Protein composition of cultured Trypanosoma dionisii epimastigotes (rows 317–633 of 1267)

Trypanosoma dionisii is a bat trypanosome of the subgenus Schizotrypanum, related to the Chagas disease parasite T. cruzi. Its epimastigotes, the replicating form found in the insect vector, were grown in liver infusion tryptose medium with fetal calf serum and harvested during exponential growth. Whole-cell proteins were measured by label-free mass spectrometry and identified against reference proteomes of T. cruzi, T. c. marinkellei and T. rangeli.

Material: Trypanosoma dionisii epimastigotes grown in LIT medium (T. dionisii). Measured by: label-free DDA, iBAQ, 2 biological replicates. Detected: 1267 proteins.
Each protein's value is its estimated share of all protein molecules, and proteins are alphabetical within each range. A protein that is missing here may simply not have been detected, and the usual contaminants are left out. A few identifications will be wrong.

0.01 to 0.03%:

| Gene | Accession | Name |
| --- | --- | --- |
| AdK3 | Q6QT33 | Adenylate kinase 3 |
| ahadh2 | Q9NJT1 | Malate dehydrogenase |
| EF-1alpha | Q0IJY7 | Elongation factor 1-alpha |
| EIF6 | Q4E097 | Eukaryotic translation initiation factor 6 |
| FUS1 | P14795 | Ubiquitin-ribosomal protein eL40 fusion protein |
| MAP | Q9U9R2 | Microtubule-associated protein homolog |
| MOQ_003171 | K2N0M5 | Rab GDP dissociation inhibitor |
| MOQ_003177 | K2MCN3 | Dynamin, putative,vacuolar sortin protein 1, putative |
| MOQ_004733 | K2N085 | Glycosomal malate dehydrogenase, putative |
| MOQ_004906 | K2N8Y7 | Citrate synthase |
| MOQ_004982 | K2MZK1 | Heat shock protein, putative |
| MOQ_005105 | K2MZ84 | Succinate--CoA ligase |
| MOQ_005336 | K2M757 | ATP synthase F1 subunit gamma protein, putative |
| MOQ_005534 | K2N7J0 | Mitochondrial RNA-binding protein 2, putative,MRP2, putative,gBP25, putative |
| MOQ_005585 | K2NP39 | La RNA binding protein, putative |
| MOQ_005605 | K2M6M4 | Mitochondrial processing peptidase alpha subunit |
| MOQ_005688 | K2M6C2 | Alanine aminotransferase, putative |
| MOQ_005961 | K2MT43 | Phosphoglycerate kinase |
| MOQ_006103 | K2MST0 | Protein disulfide isomerase, putative |
| MOQ_006122 | K2M5D3 | Uncharacterized protein |
| MOQ_006223 | K2MSC2 | DNA topoisomerase II, putative |
| MOQ_008641 | K2MPT2 | Peptidase M20/M25/M40, putative |
| MOQ_008686 | K2MLV8 | NUP-1 protein, putative |
| MOQ_009009 | K2NE30 | Stress-induced protein sti1, putative |
| MOQ_009135 | K2NDT2 | Peptidyl-prolyl cis-trans isomerase |
| MOQ_009235 | K2MXK4 | Nucleolar protein, putative |
| MOQ_010339 | K2MJX5 | Uncharacterized protein |
| PEPM | Q8T8D9 | Phosphoenolpyruvate mutase |
| Tc00.1047053503395.50 | Q4CSL1 | 40S ribosomal protein S12 |
| Tc00.1047053503559.109 | Q4DCB8 | Electron-transfer-flavoprotein, alpha polypeptide, putative |
| Tc00.1047053503891.100 | Q4CU77 | Proteasome beta 2 subunit, putative |
| Tc00.1047053503929.10 | Q4CZX4 | V-type ATPase, A subunit, putative |
| Tc00.1047053504033.80 | Q4DR74 | Uncharacterized protein |
| Tc00.1047053504069.20 | Q4DAW5 | Cytochrome C oxidase subunit VI, putative |
| Tc00.1047053504109.90 | Q4DR39 | Ubiquitin carboxyl-terminal hydrolase |
| Tc00.1047053504147.160 | Q4DZM9 | ADP-ribosylation factor-like protein, putative |
| Tc00.1047053504147.200 | Q4DZM5 | Proteasome regulatory ATPase subunit, putative |
| Tc00.1047053504427.250 | Q4DYM1 | Ubiquitin-activating enzyme E1, putative |
| Tc00.1047053505683.10 | Q4CLW8 | Methyltransferase |
| Tc00.1047053506147.80 | Q4DT99 | Present in the outer mitochondrial membrane proteome 6 |
| Tc00.1047053506203.20 | Q4DN14 | Dynein light chain, putative |
| Tc00.1047053506221.70 | Q4D8M9 | Uncharacterized protein |
| Tc00.1047053506239.30 | Q4D030 | Lectin, putative |
| Tc00.1047053506247.330 | Q4E122 | 2,3-bisphosphoglycerate-independent phosphoglycerate mutase, putative |
| Tc00.1047053506297.220 | Q4E0P7 | Uncharacterized protein |
| Tc00.1047053506559.380 | Q4E591 | Centrin, putative |
| Tc00.1047053506743.4 | Q4DPQ3 | Eukaryotic translation initiation factor 1A, putative |
| Tc00.1047053506777.80 | Q4DC68 | Seryl-tRNA synthetase, putative |
| Tc00.1047053506779.50 | Q4DHA9 | Proteasome beta 3 subunit, putative |
| Tc00.1047053506821.210 | Q4DNM4 | NADH-cytochrome b5 reductase |
| Tc00.1047053506831.40 | Q4D4C9 | 3-hydroxy-3-methylglutaryl coenzyme A reductase |
| Tc00.1047053506859.90 | Q4DVG6 | Prefoldin, putative |
| Tc00.1047053506861.30 | Q4CTR5 | Ldp23-like protein G1 |
| Tc00.1047053506885.350 | Q4E4G8 | Proteasome subunit alpha type |
| Tc00.1047053506925.480 | Q4E4K4 | Ribokinase |
| Tc00.1047053507019.40 | Q4DA54 | Histidyl-tRNA synthetase, putative |
| Tc00.1047053507053.10 | Q4DTK4 | 50S ribosomal protein L7Ae, putative |
| Tc00.1047053507059.60 | Q4DBC5 | Orotidine-5-phosphate decarboxylase/orotate phosphoribosyltransferase, putative |
| Tc00.1047053507081.130 | Q4DGT6 | HpcH/HpaI aldolase/citrate lyase domain-containing protein |
| Tc00.1047053507081.20 | Q4DGU7 | Uncharacterized protein |
| Tc00.1047053507165.30 | Q4CST9 | EF-hand domain-containing protein |
| Tc00.1047053507625.70 | Q4DPF0 | C3H1-type domain-containing protein |
| Tc00.1047053507625.90 | Q4DPE7 | FCP1 homology domain-containing protein |
| Tc00.1047053507649.80 | Q4DHV9 | Nucleolar RNA-binding protein, putative |
| Tc00.1047053507811.60 | Q4DDN8 | Vesicle-associated membrane protein, putative |
| Tc00.1047053507951.114 | Q4DUS7 | High mobility group protein, putative |
| Tc00.1047053508173.180 | Q4DV68 | Nuclear transport factor 2 protein(NFT2), putative |
| Tc00.1047053508257.150 | Q4DX43 | Small nuclear ribonucleoprotein SmD3, putative |
| Tc00.1047053508265.100 | Q4D770 | C2 domain-containing protein |
| Tc00.1047053508269.40 | Q4D6B1 | Trichohyalin-plectin-homology domain-containing protein |
| Tc00.1047053508277.160 | Q4E0Y0 | Glutaminyl-tRNA synthetase, putative |
| Tc00.1047053508387.20 | Q4DQ97 | Purine nucleoside phosphorylase |
| Tc00.1047053508397.30 | Q4D3E4 | SPFH domain / Band 7 family protein, putative |
| Tc00.1047053508409.210 | Q4DWS5 | Hsc70-interacting protein, putative |
| Tc00.1047053508411.10 | Q4D8D3 | Cofilin/actin depolymerizing factor, putative |
| Tc00.1047053508461.280 | Q4E4T3 | Protein kinase A catalytic subunit isoform 2, putative |
| Tc00.1047053508479.350 | Q4E2I5 | Uncharacterized protein |
| Tc00.1047053508479.80 | Q4E2L4 | Retrotransposon hot spot (RHS) protein, putative |
| Tc00.1047053508515.20 | Q4DM75 | Protein translation factor SUI1 homolog, putative |
| Tc00.1047053508541.230 | Q4DN94 | Casein kinase, putative |
| Tc00.1047053508805.20 | Q4D5D6 | ARMET C-terminal domain-containing protein |
| Tc00.1047053508895.60 | Q4DCC6 | RNA-binding protein, putative |
| Tc00.1047053508999.190 | Q4E0D8 | Calpain-like cysteine peptidase, putative |
| Tc00.1047053509045.20 | Q4CNG3 | Co-chaperone GrpE, putative |
| Tc00.1047053509099.110 | Q4D898 | Uncharacterized protein |
| Tc00.1047053509105.90 | Q4DKI5 | RNA-binding protein RGGm, putative |
| Tc00.1047053509229.80 | Q4DI18 | Mitochondrial processing peptidase alpha subunit, putative |
| Tc00.1047053509497.20 | Q4CMT5 | Uncharacterized protein |
| Tc00.1047053509551.30 | Q4DJJ9 | Mitochondrial phosphate transporter, putative |
| Tc00.1047053509567.40 | Q4CZU2 | Nuclear transport factor 2, putative |
| Tc00.1047053509611.160 | Q4DK90 | Proteasome regulatory non-ATPase subunit, putative |
| Tc00.1047053509627.40 | Q4CY99 | Uncharacterized protein |
| Tc00.1047053509769.60 | Q4DKU9 | Succinate dehydogenase/fumarate reductase N-terminal domain-containing protein |
| Tc00.1047053509837.10 | Q4CVB2 | Uncharacterized protein |
| Tc00.1047053509943.20 | Q4CQR0 | Phosphodiesterase |
| Tc00.1047053509965.290 | Q4E0T1 | p22 protein, putative |
| Tc00.1047053509995.20 | Q4CMS2 | Uncharacterized protein |
| Tc00.1047053510311.70 | Q4DTF6 | 26S protease regulatory subunit, putative |
| Tc00.1047053510421.140 | Q4DXR7 | STim1 |
| Tc00.1047053510431.250 | Q4DXW9 | Phosphoribosylpyrophosphate synthetase, putative |
| Tc00.1047053510509.50 | Q4DBM0 | Mitochondrial RNA binding protein, putative |
| Tc00.1047053510517.10 | Q4DDF3 | Chaperonin/T-complex protein 1 gamma subunit, putative |
| Tc00.1047053510519.80 | Q4DEA8 | UBL3-like ubiquitin domain-containing protein |
| Tc00.1047053510877.60 | Q4DPV3 | RuvB-like helicase |
| Tc00.1047053510889.221 | Q4E2M9 | Glucose-6-phosphate isomerase |
| Tc00.1047053510943.50 | Q4DRT8 | Delta-1-pyrroline-5-carboxylate dehydrogenase, putative |
| Tc00.1047053510947.10 | Q4CU94 | Mannose-1-phosphate guanyltransferase, putative |
| Tc00.1047053511015.30 | Q4CQV5 | Trichohyalin, putative |
| Tc00.1047053511021.10 | Q4D4S7 | Serine/threonine-protein phosphatase |
| Tc00.1047053511025.110 | Q4DD33 | Dihydrolipoyl dehydrogenase |
| Tc00.1047053511051.70 | Q4D5P1 | Aminopeptidase |
| Tc00.1047053511217.200 | Q4DVC0 | Tyrosyl or methionyl-tRNA synthetase, putative |
| Tc00.1047053511237.110 | Q4D7C3 | Peptidyl-prolyl cis-trans isomerase |
| Tc00.1047053511239.110 | Q4DJ35 | Thioredoxin domain-containing protein |
| Tc00.1047053511277.110 | Q4E5I4 | Citrate synthase |
| Tc00.1047053511281.60 | Q4D9Z4 | Pyruvate kinase |
| Tc00.1047053511285.90 | Q4DH98 | Proteasome regulatory non-ATPase subunit 8, putative |
| Tc00.1047053511367.220 | Q4DYH1 | NTF2 domain-containing protein |
| Tc00.1047053511465.10 | Q4CPR5 | Proteasome activator protein PA26, putative |
| Tc00.1047053511491.100 | Q4DHP0 | Phosphatase 2C, putative |
| Tc00.1047053511531.50 | Q4D0F2 | Glucosamine-6-phosphate isomerase |
| Tc00.1047053511589.230 | Q4DNQ4 | Eukaryotic translation initiation factor 3 subunit I |
| Tc00.1047053511627.110 | Q4D832 | Heat shock protein DnaJ, putative |
| Tc00.1047053511725.174 | Q4DWH3 | Small nuclear ribonucleoprotein Sm-G, putative |
| Tc00.1047053511727.190 | Q4DY41 | PTBP1-like RNA recognition motif 2 domain-containing protein |
| Tc00.1047053511727.290 | Q4DY30 | RNA-binding protein, putative |
| Tc00.1047053511731.60 | Q4D7F9 | Glutamyl-tRNA synthetase, putative |
| Tc00.1047053511733.90 | Q4D6Q6 | Paraflagellar rod component |
| Tc00.1047053511737.10 | Q4D5Z5 | Uncharacterized protein |
| Tc00.1047053511751.22 | Q4DVW3 | Ubiquitin-like domain-containing protein |
| Tc00.1047053511827.100 | Q4DQB0 | Cysteine peptidase C (CPC), putative |
| Tc00.1047053511865.60 | Q4D3Z8 | Fe2OG dioxygenase domain-containing protein |
| Tcc1l8.3 | Q8T2Y8 | Putative proteasome regulatory ATPase subunit 3 |
| TCDM_00108 | V5BCU3 | Proteasome subunit beta type |
| TCDM_00259 | V5DTT7 | Enoyl-CoA hydratase |
| TCDM_00323 | V5BSN3 | Elongation initiation factor 2 alpha subunit |
| TCDM_00499 | V5BS95 | Fibrillarin |
| TCDM_01248 | V5BZ53 | Glucose-regulated protein 78 |
| TCDM_01378 | V5DR72 | 60S ribosomal protein L7 |
| TCDM_01672 | V5BYR2 | Polyadenylate-binding protein |
| TCDM_02215 | V5BWN0 | MIF4G domain-containing protein |
| TCDM_02352 | V5BM16 | RNA-binding protein |
| TCDM_02659 | V5B5L8 | Delta-1-pyrroline-5-carboxylate synthase |
| TCDM_02843 | V5BQJ1 | RuvB-like helicase |
| TCDM_03093 | V5BPQ4 | Calmodulin |
| TCDM_03142 | V5BK67 | Nucleolar protein |
| TCDM_03396 | V5BJD2 | Uncharacterized protein |
| TCDM_03483 | V5B3K7 | Flagellum targeting protein kharon1 |
| TCDM_03905 | V5DJ73 | Prohibitin |
| TCDM_04048 | V5DIM4 | START domain-containing protein |
| TCDM_04206 | V5DIA8 | Letm1 RBD domain-containing protein |
| TCDM_04483 | V5BGE7 | Eukaryotic peptide chain release factor subunit 1 |
| TCDM_04768 | V5BFP9 | Dihydrolipoamide acetyltransferase |
| TCDM_05266 | V5DFF3 | Heat shock protein |
| TCDM_05627 | V5BDT2 | Ribonuclease L inhibitor |
| TCDM_05654 | V5BDL7 | Plasma membrane ATPase |
| TCDM_06208 | V5BCF5 | Fatty acyl CoA synthetase 2 |
| TCDM_06442 | V5BL31 | Heat shock protein HslVU |
| TCDM_06720 | V5BG05 | Uncharacterized protein |
| TCDM_07494 | V5AUF3 | Stress-induced protein sti1 |
| TCDM_07814 | V5D9R6 | GRAM domain-containing protein |
| TCDM_08690 | V5BBP4 | Adenylosuccinate synthetase |
| TCDM_09350 | V5AQ73 | ATP-dependent Clp protease subunit |
| TCDM_09601 | V5D5G2 | Radial spoke protein 3 |
| TCDM_10924 | V5B662 | Heat shock protein-like protein |
| TCDM_13837 | Q6JZK2 | H/ACA ribonucleoprotein complex subunit 3-like protein |
| TCDM_13999 | V5BCD6 | Ribosomal protein L39 |
| TCDM_14000 | V5BV73 | RRM domain-containing protein |
| TCDM_14221 | V5D8Q0 | Peptidase t |
| TCDM_14305 | V5BNC2 | Uncharacterized protein |
| TCDM_14333 | V5DIJ0 | Ran-binding protein 1 |
| TCDM_14336 | V5BBM5 | Ras-related protein rab-2a |
| TCDM_14439 | V5B330 | Uncharacterized protein |

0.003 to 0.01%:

| Gene | Protein id | Description |
| --- | --- | --- |
| claH | Q3ZMB7 | Clathrin heavy chain |
| GMPR | Q4DFE7 | GMP reductase |
| HA2 | Q8T7V6 | Plasma membrane ATPase |
| HSP104 | D6QXI5 | ClpB chaperone |
| KYNU | Q4CYC0 | Kynureninase |
| mcar-2 | Q6ZXB9 | Metallocarboxypeptidase |
| MOQ_000520 | K2MVI8 | 3-methylcrotonoyl-CoA carboxylase beta subunit, putative |
| MOQ_001773 | K2NSQ8 | Peptidyl-prolyl cis-trans isomerase |
| MOQ_002068 | K2NJ11 | 3-hydroxy-3-methylglutaryl coenzyme A reductase |
| MOQ_002074 | K2P9F4 | Glutamyl-tRNA synthetase, putative |
| MOQ_002357 | K2NJB0 | Adenylosuccinate synthetase |
| MOQ_002745 | K2N5X6 | Dihydrolipoyl dehydrogenase |
| MOQ_003058 | K2MD23 | Lipophosphoglycan biosynthetic protein |
| MOQ_003307 | K2N0C8 | Fatty acyl CoA synthetase, putative |
| MOQ_003549 | K2NUH8 | Trypanothione reductase, putative |
| MOQ_003581 | K2MZU9 | Heat shock protein 85, putative |
| MOQ_004129 | K2NSU2 | EF-hand domain-containing family member C2 |
| MOQ_004303 | K2NS83 | Proteasome subunit alpha type |
| MOQ_004837 | K2M8F3 | Protein transport protein Sec13, putative |
| MOQ_006132 | K2N640 | 2,3-bisphosphoglycerate-independent phosphoglycerate mutase, putative |
| MOQ_006338 | K2MS10 | Thiolase protein-like protein |
| MOQ_006575 | K2MVD4 | Tyrosine aminotransferase, putative |
| MOQ_006592 | K2N4N7 | ARMET C-terminal domain-containing protein |
| MOQ_008431 | K2LYS7 | Paraflagellar rod component par4, putative |
| MOQ_008893 | K2MYF8 | Vesicle-associated membrane protein, putative |
| PTB | Q6R607 | Polypyrimidine binding protein |
| PUF-6 | Q6UBE2 | Pumilio protein 6 |
| Q4CZQ6 | Q4CZQ6 | Uncharacterized protein |
| Tc00.1047053503597.10 | Q4CME2 | Homoserine kinase, putative |
| Tc00.1047053503679.10 | Q4CRK6 | Aspartate aminotransferase |
| Tc00.1047053503835.30 | Q4CQ40 | Alpha N-terminal protein methyltransferase 1 |
| Tc00.1047053503893.30 | Q4DL45 | Uncharacterized protein |
| Tc00.1047053503939.80 | Q4DLK5 | Prolyl-tRNA synthetase, putative |
| Tc00.1047053504069.34 | Q4DAW3 | BolA-like protein |
| Tc00.1047053504243.10 | Q4D108 | RNA-binding protein, putative |
| Tc00.1047053504427.110 | Q4DYN2 | Acetyl-coenzyme A synthetase |
| Tc00.1047053504427.64 | Q4DYN7 | Uncharacterized protein |
| Tc00.1047053505807.60 | Q4DQI2 | Chromatin target of PRMT1 protein C-terminal domain-containing protein |
| Tc00.1047053505983.20 | Q4CVR4 | Nucleosome assembly protein-like protein, putative |
| Tc00.1047053506207.50 | Q4CW52 | IgE-dependent histamine-releasing factor, putative |
| Tc00.1047053506247.230 | Q4E132 | Prolyl oligopeptidase, putative |
| Tc00.1047053506435.410 | Q4E301 | Uracil phosphoribosyltransferase, putative |
| Tc00.1047053506563.210 | Q4DQN5 | Calpain-like cysteine peptidase, putative |
| Tc00.1047053506583.30 | Q4CWR4 | Ubiquitin-like protein, putative |
| Tc00.1047053506629.70 | Q4DQD7 | Cysteine desulfurase, putative |
| Tc00.1047053506737.70 | Q4DGS4 | Ubiquitin-like protein, putative |
| Tc00.1047053506753.110 | Q4DLY0 | Cytochrome b5-like, putative |
| Tc00.1047053506797.120 | Q4DA03 | RRM domain-containing protein |
| Tc00.1047053506811.190 | Q4DUZ8 | UDP-galactose 4-epimerase |
| Tc00.1047053506825.210 | Q4DZE2 | Damage-control phosphatase ARMT1-like metal-binding domain-containing protein |
| Tc00.1047053506885.320 | Q4E4H1 | Uncharacterized protein |
| Tc00.1047053506905.50 | Q4CXR9 | Cystathionine beta-synthase |
| Tc00.1047053506925.14 | Q4E4P8 | Protein G4 |
| Tc00.1047053506925.70 | Q4E4P1 | Epsin, putative |
| Tc00.1047053506945.320 | Q4DX68 | Uncharacterized protein |
| Tc00.1047053506959.70 | Q4DID6 | Serine palmitoyltransferase, putative |
| Tc00.1047053506977.90 | Q4DBY0 | Proteasome regulatory non-ATPase subunit 5, putative |
| Tc00.1047053507001.110 | Q4DF18 | Galactokinase-like protein, putative |
| Tc00.1047053507011.150 | Q4DUA2 | Replication factor A protein 3 |
| Tc00.1047053507031.29 | Q4DSA7 | Nucleosome assembly protein, putative |
| Tc00.1047053507519.140 | Q4DNZ4 | Adenine phosphoribosyltransferase, putative |
| Tc00.1047053507763.30 | Q4CNH2 | ATPase ASNA1 homolog |
| Tc00.1047053507831.60 | Q4DI67 | Heat shock protein, putative |
| Tc00.1047053508083.10 | Q4CRR1 | Present in the outer mitochondrial membrane proteome 10 |
| Tc00.1047053508153.994 | Q4E5Z7 | Cytochrome c oxidase copper chaperone, putative |
| Tc00.1047053508297.50 | Q4D3C6 | Short chain dehydrogenase, putative |
| Tc00.1047053508299.80 | Q4D9G6 | Threonyl-tRNA synthetase, putative |
| Tc00.1047053508307.150 | Q4DRX8 | Uncharacterized protein |
| Tc00.1047053508355.150 | Q4E3B3 | Proteasome regulatory non-ATPase subunit 3, putative |
| Tc00.1047053508461.380 | Q4E4S1 | Calmodulin, putative |
| Tc00.1047053508465.110 | Q4DHU6 | Acyl-CoA dehydrogenase, putative |
| Tc00.1047053508465.90 | Q4DHU8 | Galactokinase, putative |
| Tc00.1047053508647.200 | Q4DV43 | Triosephosphate isomerase |
| Tc00.1047053508781.120 | Q4DB64 | Cytochrome b5 domain-containing protein 1 |
| Tc00.1047053508881.120 | Q4DMH3 | Prefoldin subunit 3 |
| Tc00.1047053508955.20 | Q4CM92 | BAR domain-containing protein |
| Tc00.1047053509051.40 | Q4CVK9 | Adenosine kinase, putative |
| Tc00.1047053509167.140 | Q4DQQ3 | RNA-binding protein 42 (RNA-binding motif protein 42) |
| Tc00.1047053509219.20 | Q4CXQ1 | Retrotransposon hot spot (RHS) protein, putative |
| Tc00.1047053509229.90 | Q4DI17 | C3H1-type domain-containing protein |
| Tc00.1047053509237.10 | Q4DJT8 | Mevalonate kinase |
| Tc00.1047053509551.70 | Q4DJJ4 | CS domain-containing protein |
| Tc00.1047053509717.20 | Q4DMG9 | Acetyltransferase component of pyruvate dehydrogenase complex |
| Tc00.1047053509877.40 | Q4CYZ0 | Ankyrin/TPR repeat protein |
| Tc00.1047053509905.150 | Q4DR52 | Trans-sialidase, putative |
| Tc00.1047053510009.19 | Q4DCX8 | C2 domain-containing protein |
| Tc00.1047053510215.10 | Q4CMU8 | NADH-dependent fumarate reductase, putative |
| Tc00.1047053510421.220 | Q4DXR0 | Uncharacterized protein |
| Tc00.1047053510429.50 | Q4CSP8 | p21 antigen protein, putative |
| Tc00.1047053510655.120 | Q4DFX9 | Aminopeptidase P, putative |
| Tc00.1047053510685.10 | Q4CPZ0 | Calreticulin, putative |
| Tc00.1047053510747.34 | Q4DLF7 | Uncharacterized protein |
| Tc00.1047053510861.30 | Q4DPH8 | Radial spoke protein RSP9 |
| Tc00.1047053510911.10 | Q4CZF5 | Profilin |
| Tc00.1047053511025.50 | Q4DD39 | Glucosamine-6-phosphate isomerase |
| Tc00.1047053511047.40 | Q4D0C0 | NADH-cytochrome b5 reductase |
| Tc00.1047053511229.110 | Q4D449 | Glycyl-tRNA synthetase, putative |
| Tc00.1047053511237.10 | Q4D7D2 | Thimet oligopeptidase, putative |
| Tc00.1047053511285.30 | Q4DHA3 | Uncharacterized protein |
| Tc00.1047053511367.138 | Q4DYH7 | Chaperone DnaJ protein, putative |
| Tc00.1047053511367.290 | Q4DYG6 | CFA20 domain-containing protein |
| Tc00.1047053511385.30 | Q4DKH4 | Vacuolar-type proton translocating pyrophosphatase 1, putative |
| Tc00.1047053511469.40 | Q4DCI8 | Ubiquinol-cytochrome c reductase complex 14 kDa protein |
| Tc00.1047053511511.170 | Q4DT66 | ADP-ribosylation factor-like protein, putative |
| Tc00.1047053511529.80 | Q4DMY7 | Kinetoplast DNA-associated protein, putative |
| Tc00.1047053511573.10 | Q4D4Q1 | Leucine-rich repeat protein, putative |
| Tc00.1047053511589.10 | Q4DNS7 | ATP synthase, putative |
| Tc00.1047053511815.170 | Q4DJ92 | Uncharacterized protein |
| Tc00.1047053511815.40 | Q4DJA1 | RESC1/2 CYTH-like domain-containing protein |
| TCDM_00495 | V5BBT3 | Uncharacterized protein |
| TCDM_02077 | V5BX20 | Protein mkt1 |
| TCDM_02318 | V5B6E9 | Glycogen synthase kinase-3 alpha |
| TCDM_02643 | V5BQQ6 | Uncharacterized protein |
| TCDM_03103 | V5B4M0 | Glutamate dehydrogenase |
| TCDM_03157 | V5DKS4 | Uncharacterized protein |
| TCDM_03718 | V5DJR3 | Prohibitin |
| TCDM_04186 | V5DIA0 | 2-oxoisovalerate dehydrogenase alpha subunit |
| TCDM_04357 | V5BGW0 | Translation initiation factor |
| TCDM_04446 | V5DHL8 | Proteasome regulatory non-ATPase subunit |
| TCDM_04540 | V5BL37 | Chaperonin containing t-complex protein |
| TCDM_04774 | V5B0A5 | UDP-glucose 6-dehydrogenase |
| TCDM_04956 | V5BPF5 | Intraflagellar transport protein 57 |
| TCDM_05173 | V5BNY1 | Otubain |
| TCDM_05592 | V5BMW9 | Methionine aminopeptidase 2 |
| TCDM_05877 | V5BHX1 | Proteasome subunit beta type |
| TCDM_06384 | V5BL63 | Dipeptidyl-peptidase |
| TCDM_06702 | V5DC17 | Glutaredoxin domain-containing protein |
| TCDM_07694 | V5D9X8 | Uncharacterized protein |
| TCDM_07749 | V5D9W7 | Ras-related protein rab-5 |
| TCDM_07959 | V5B8X2 | 40S ribosomal protein S6 |
| TCDM_07976 | V5D9A3 | Glutamamyl carboxypeptidase |
| TCDM_08009 | V5B8K6 | Isovaleryl-coA dehydrogenase |
| TCDM_08178 | V5ASS1 | Lysine--tRNA ligase |
| TCDM_08179 | V5D8Q5 | Acetylornithine deacetylase |
| TCDM_08188 | V5ASS7 | Paraflagellar rod protein |
| TCDM_08570 | V5BGN7 | Nucleoporin (NUP54/57) |
| TCDM_08577 | V5BC28 | Serine/threonine-protein kinase a |
| TCDM_08966 | V5D733 | Kinesin-like protein |
| TCDM_09017 | V5D6X4 | Cell division protein kinase 2,cdc2-related protein kinase 1 |
| TCDM_13857 | V5BBG1 | Uncharacterized protein |
| TCDM_14138 | V5BSK5 | Succinate dehydrogenase cytochrome B subunit |
| TCDM_14242 | V5DB75 | Uncharacterized protein |
| TCDM_14387 | V5B1S3 | Uncharacterized protein |
| TCDM_14407 | V5AV01 | Dynein light chain |